## GDPD2 (Glycerophosphoinositol inositolphosphodiesterase GDPD2) in Homo sapiens

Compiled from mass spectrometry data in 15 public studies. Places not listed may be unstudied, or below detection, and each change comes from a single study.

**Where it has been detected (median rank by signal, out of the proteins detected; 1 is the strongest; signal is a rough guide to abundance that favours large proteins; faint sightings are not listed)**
• epidermis	rank 700 of 2600 (1 study)
• spleen	rank 1800 of 3200 (1 study)
• cortical organoids	rank 2300 of 4800 (1 study)
• iPSC-derived astrocytes	rank 3000 of 6100 (2 studies, 2400 to 3600)
• LGG275 astrocytoma cells	rank 3100 of 5300 (1 study)
• iPSC-derived midbrain dopaminergic neurons	rank 4600 of 6800 (2 studies, 4200 to 5000)

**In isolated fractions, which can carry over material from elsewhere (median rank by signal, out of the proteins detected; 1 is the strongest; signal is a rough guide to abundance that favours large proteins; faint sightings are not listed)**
• iPSC-derived astrocytes, extracellular vesicles	rank 260 of 2700 (1 study)

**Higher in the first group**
• human ReNcell neural stem cells differentiated into neurons; day 3 vs day 0 of neuronal induction, 2D culture: 4.6x (n=2)
• human ReNcell neural stem cells differentiated into neurons; day 8 vs day 0 of neuronal induction, 2D culture: 9.5x (n=2)
• human ReNcell neural stem cells differentiated into neurons; day 18 vs day 0 of neuronal induction, 2D culture: 6.1x (n=2)
• human ReNcell neural stem cells differentiated into neurons; day 3 vs day 0 of neuronal induction, 3D culture: 3.2x (n=2); this study has 2 more such comparisons

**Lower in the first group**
• human hiPSC-derived Ngn2-induced neurons vs human hiPSCs; Ngn2-induced neurons (18 days) vs hiPSCs: 3.4x (n=2)
• laser-microdissected inner epidermis (excluding stratum corneum) of human skin biopsies; lesional vs non-lesional skin of psoriasis patients: 2.7x (n=8)
• laser-microdissected inner epidermis (excluding stratum corneum) of human skin biopsies; lesional psoriasis skin vs healthy control skin: 2.5x (n=8)
• human induced pluripotent stem cells differentiated into keratinocytes in culture; day 17 of differentiation vs day 0: quantified only in Day 0 (n=5)

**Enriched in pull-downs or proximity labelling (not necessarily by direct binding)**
• streptavidin pull-downs from patient-derived glioblastoma culture U3047MG; endocytosed biotinylated capture vs control capture, hypoxia: quantified only in Endocytosed hypoxia (n=3)
• streptavidin pull-downs from patient-derived glioblastoma culture U3017MG; endocytosed biotinylated capture vs control capture, hypoxia: 5.1x (n=3)

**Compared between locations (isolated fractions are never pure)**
• Homo sapiens; HUVECs vs iPSCs: quantified only in iPSC (n=3)